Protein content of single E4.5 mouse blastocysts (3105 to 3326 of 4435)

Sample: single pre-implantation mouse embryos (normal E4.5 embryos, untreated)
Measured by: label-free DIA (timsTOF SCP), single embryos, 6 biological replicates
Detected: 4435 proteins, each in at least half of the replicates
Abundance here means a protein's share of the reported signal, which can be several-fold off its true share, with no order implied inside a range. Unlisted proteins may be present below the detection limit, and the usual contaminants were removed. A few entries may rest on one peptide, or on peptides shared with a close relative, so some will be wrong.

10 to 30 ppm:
A430005L14Rik (RIKEN cDNA A430005L14 gene); Aamdc (Mth938 domain-containing protein); Abhd10 (Palmitoyl-protein thioesterase ABHD10, mitochondrial); Acot8 (Acyl-coenzyme A thioesterase 8); Actr10 (Actin-related protein 10); Agps (Alkyldihydroxyacetonephosphate synthase, peroxisomal); Ajuba (LIM domain-containing protein ajuba); Ampd2 (AMP deaminase 2); Anapc1 (Anaphase-promoting complex subunit 1); Anapc16 (Anaphase-promoting complex subunit 16); Ankrd17 (Ankyrin repeat domain-containing protein 17); Anp32e (Acidic leucine-rich nuclear phosphoprotein 32 family member E); Arf5 (ADP-ribosylation factor 5); Arg1 (Arginase-1); Arl1 (ADP-ribosylation factor-like protein 1); Arl15 (ADP-ribosylation factor-like protein 15); Armc6 (Armadillo repeat-containing protein 6); Atg2b (Autophagy-related protein 2 homolog B); AU018091 (Expressed sequence AU018091); BC051665 (cDNA sequence BC051665).
Bin3 (Bridging integrator 3); Bloc1s1 (Biogenesis of lysosome-related organelles complex 1 subunit 1); Brd8 (Bromodomain-containing protein 8); Calcoco1 (Calcium-binding and coiled-coil domain-containing protein 1); Carm1 (Histone-arginine methyltransferase CARM1); Cdc20 (Cell division cycle protein 20 homolog); Cdk5rap2 (CDK5 regulatory subunit-associated protein 2); Chd1 (Chromodomain-helicase-DNA-binding protein 1); Cic (Protein capicua homolog); Ckap2 (Cytoskeleton-associated protein 2); Cmss1 (Protein CMSS1); Cnep1r1 (Nuclear envelope phosphatase-regulatory subunit 1); Cog1 (Conserved oligomeric Golgi complex subunit 1); Cops5 (COP9 signalosome complex subunit 5); Coq5 (2-methoxy-6-polyprenyl-1,4-benzoquinol methylase, mitochondrial); Cox6a1 (Cytochrome c oxidase subunit 6A1, mitochondrial); Cpeb2 (Cytoplasmic polyadenylation element-binding protein 2); Csf3r (Granulocyte colony-stimulating factor receptor); Ctu2 (Cytoplasmic tRNA 2-thiolation protein 2); Cyfip1 (Cytoplasmic FMR1-interacting protein 1).
Dda1 (DET1- and DDB1-associated protein 1); Ddah2 (Putative hydrolase DDAH2); Dek (Protein DEK); Denr (Density-regulated protein); Dgcr8 (Microprocessor complex subunit DGCR8); Dhps (Deoxyhypusine synthase); Diablo (Diablo IAP-binding mitochondrial protein); Dimt1 (Dimethyladenosine transferase); Dnajb6 (DnaJ homolog subfamily B member 6); Dnajc13 (DnaJ heat shock protein family (Hsp40) member C13); Dph5 (Diphthine methyl ester synthase); Dync1i2 (Cytoplasmic dynein 1 intermediate chain 2); Eed (Polycomb protein EED); Elmo1 (Engulfment and cell motility protein 1); Elp4 (Elongator complex protein 4); Endod1 (Endonuclease domain-containing 1 protein); Erfe (Erythroferrone); Erh (Enhancer of rudimentary homolog); Exoc1 (Exocyst complex component 1); Exoc8 (Exocyst complex component 8).
Fblim1 (Filamin-binding LIM protein 1); Fbxo30 (F-box only protein 30); Fdx1 (Adrenodoxin, mitochondrial); Fgd3 (FYVE, RhoGEF and PH domain-containing protein 3); Fkbp15 (FK506-binding protein 15); Fnbp1l (Formin-binding protein 1-like); Galnt2 (Polypeptide N-acetylgalactosaminyltransferase 2); Gata4 (Transcription factor GATA-4); Gbe1 (1,4-alpha-glucan-branching enzyme); Gdpgp1 (GDP-D-glucose phosphorylase 1); Gemin8 (Gem-associated protein 8); Gldc (Glycine dehydrogenase (decarboxylating), mitochondrial); Gnai3 (Guanine nucleotide-binding protein G(i) subunit alpha-3); Gnas (Guanine nucleotide-binding protein G(s) subunit alpha isoforms XLas); Golgb1 (Golgin B1); Grsf1 (G-rich sequence factor 1); Hddc2 (5'-deoxynucleotidase HDDC2); Hectd1 (E3 ubiquitin-protein ligase HECTD1); Hectd3 (E3 ubiquitin-protein ligase HECTD3); Hpcal1 (Hippocalcin-like protein 1).
Hspa2 (Heat shock-related 70 kDa protein 2); Incenp (Inner centromere protein); Irf2bp1 (Interferon regulatory factor 2-binding protein 1); Kdm4a (Lysine-specific demethylase 4A); Khnyn (Protein KHNYN); Kif1c (Kinesin-like protein KIF1C); Kif3b (Kinesin-like protein KIF3B); Kif4 (Chromosome-associated kinesin KIF4); Kpna6 (Importin subunit alpha-7); Kri1 (Protein KRI1 homolog); Lamp2 (Lysosome-associated membrane glycoprotein 2); Lamtor5 (Ragulator complex protein LAMTOR5); Ldlrap1 (Low density lipoprotein receptor adapter protein 1); Lgals4 (Galectin-4); Lrrc20 (Leucine-rich repeat-containing protein 20); Lrrfip2 (Leucine-rich repeat flightless-interacting protein 2); Marcks (Myristoylated alanine-rich C-kinase substrate); Med11 (Mediator of RNA polymerase II transcription subunit 11); Med18 (Mediator of RNA polymerase II transcription subunit 18); Med20 (Mediator of RNA polymerase II transcription subunit 20).
Mfge8 (Lactadherin); Mfn1 (Mitofusin-1); Mgmt (Methylated-DNA--protein-cysteine methyltransferase); Mical1 ([F-actin]-monooxygenase MICAL1); Mki67 (Proliferation marker protein Ki-67); Mov10 (Putative helicase MOV-10); Mrpl17 (Large ribosomal subunit protein bL17m); Mrpl2 (Large ribosomal subunit protein uL2m); Mrps35 (Small ribosomal subunit protein mS35); Mtf2 (Metal-response element-binding transcription factor 2); Nbn (Nibrin); Nck1 (SH2/SH3 adapter protein Nck1); Ncoa6 (Nuclear receptor coactivator 6); Ndufaf1 (Complex I intermediate-associated protein 30, mitochondrial); Ndufaf5 (Arginine-hydroxylase NDUFAF5, mitochondrial); Nelfcd (Negative elongation factor D); Nemp1 (Nuclear envelope integral membrane protein 1); Nif3l1 (NIF3-like protein 1); Nlrp5 (NACHT, LRR and PYD domains-containing protein 5); Nsrp1 (Nuclear speckle splicing regulatory protein 1).
Nsun4 (5-cytosine rRNA methyltransferase NSUN4); Numb (Protein numb homolog); Nup58 (Nucleoporin p58/p45); Nynrin (Protein NYNRIN); Palld (Palladin); Pan3 (PAN2-PAN3 deadenylation complex subunit Pan3); Parp4 (Protein mono-ADP-ribosyltransferase PARP4); Pcyox1 (Prenylcysteine oxidase 1); Pdpk1 (3-phosphoinositide-dependent protein kinase 1); Pet117 (Protein PET117 homolog, mitochondrial); Pfkp (ATP-dependent 6-phosphofructokinase, platelet type); Phax (Phosphorylated adapter RNA export protein); Pip4k2a (Phosphatidylinositol 5-phosphate 4-kinase type-2 alpha); Pkp3 (Plakophilin-3); Plbd2 (Putative phospholipase B-like 2); Plekhg3 (Pleckstrin homology domain-containing family G member 3); Plrg1 (Pleiotropic regulator 1); Pofut2 (GDP-fucose protein O-fucosyltransferase 2); Polr2i (DNA-directed RNA polymerase II subunit RPB9); Polr3g (DNA-directed RNA polymerase III subunit RPC7).
Ppig (Peptidyl-prolyl cis-trans isomerase G); Ppm1l (Protein phosphatase 1L); Ppox (Protoporphyrinogen oxidase); Ppp1r12c (Protein phosphatase 1 regulatory subunit 12C); Ppp1r2 (Protein phosphatase inhibitor 2); Prkacb (cAMP-dependent protein kinase catalytic subunit beta); Prpf39 (Pre-mRNA-processing factor 39); Pter (N-acetyltaurine hydrolase); Ptpn1 (Tyrosine-protein phosphatase non-receptor type 1); Pts (6-pyruvoyl tetrahydrobiopterin synthase); Qtrt2 (Queuine tRNA-ribosyltransferase accessory subunit 2); Rabggta (Geranylgeranyl transferase type-2 subunit alpha); Ranbp10 (Ran-binding protein 10); Ranbp9 (Ran-binding protein 9); Raph1 (Ras association (RalGDS/AF-6) and pleckstrin homology domains 1); Rasal1 (RasGAP-activating-like protein 1); Rbm42 (RNA-binding protein 42); Rfc5 (Replication factor C subunit 5); Rheb (GTP-binding protein Rheb); Rhot2 (Mitochondrial Rho GTPase 2).
Ric8a (Chaperone Ric-8A); Riox2 (Ribosomal oxygenase 2); Rnf31 (E3 ubiquitin-protein ligase RNF31); Rock1 (Rho-associated protein kinase 1); Rock2 (Rho-associated protein kinase 2); Rpf1 (Ribosome production factor 1); Rpl35 (Large ribosomal subunit protein uL29); Rras (Ras-related protein R-Ras); Rrp7a (Ribosomal RNA-processing protein 7 homolog A); S100a6 (Protein S100-A6); Saal1 (Protein SAAL1); Samd1 (Sterile alpha motif domain-containing protein 1); Sbno1 (Protein strawberry notch homolog 1); Sec61g (Protein transport protein Sec61 subunit gamma); Setd6 (N-lysine methyltransferase SETD6); Shc1 (SHC-transforming protein 1); Shroom3 (Protein Shroom3); Sipa1l2 (Signal-induced proliferation-associated 1-like protein 2); Slc12a9 (Solute carrier family 12 member 9); Slc27a1 (Long-chain fatty acid transport protein 1).
Slc38a4 (Sodium-coupled neutral amino acid transporter 4); Slc9a1 (Sodium/hydrogen exchanger 1); Smok3a/Smok3b (Sperm motility kinase 3A); Smyd3 (Histone-lysine N-methyltransferase SMYD3); Snx15 (Sorting nexin-15); Spart (Spartin); Spast (Spastin); Spats2 (Spermatogenesis-associated serine-rich protein 2); Specc1l (Cytospin-A); Spen (Msx2-interacting protein); Sphk2 (Sphingosine kinase 2); Sptlc2 (Serine palmitoyltransferase 2); Stk38l (Serine/threonine-protein kinase 38-like); Sumf2 (Inactive C-alpha-formylglycine-generating enzyme 2); Supt6h (Transcription elongation factor SPT6); Taf9 (Transcription initiation factor TFIID subunit 9); Tax1bp1 (Tax1-binding protein 1 homolog); Tbc1d10a (TBC1 domain family member 10A); Tbl1xr1 (F-box-like/WD repeat-containing protein TBL1XR1); Tent4b (Terminal nucleotidyltransferase 4B).
Thada (tRNA (32-2'-O)-methyltransferase regulator THADA); Tmem102 (Transmembrane protein 102); Tmem201 (Transmembrane protein 201); Tmem214 (Transmembrane protein 214); Tmem9b (Transmembrane protein 9B); Tns3 (Tensin-3); Toe1 (Target of EGR1 protein 1); Tp53rkb (EKC/KEOPS complex subunit Tp53rkb); Trappc1 (Trafficking protein particle complex subunit 1); Trpv5 (Transient receptor potential cation channel subfamily V member 5); Ube3a (Ubiquitin-protein ligase E3A); Utp11 (Probable U3 small nucleolar RNA-associated protein 11); Utp20 (Small subunit processome component 20 homolog); Utp23 (rRNA-processing protein UTP23 homolog); Utp4 (U3 small nucleolar RNA-associated protein 4 homolog); Vac14 (Protein VAC14 homolog); Wdr48 (WD repeat-containing protein 48); Wiz (Protein Wiz); Ybx2 (Y-box-binding protein 2); Yeats4 (YEATS domain-containing protein 4).
Zdhhc5 (Palmitoyltransferase ZDHHC5); Znf598 (E3 ubiquitin-protein ligase ZNF598).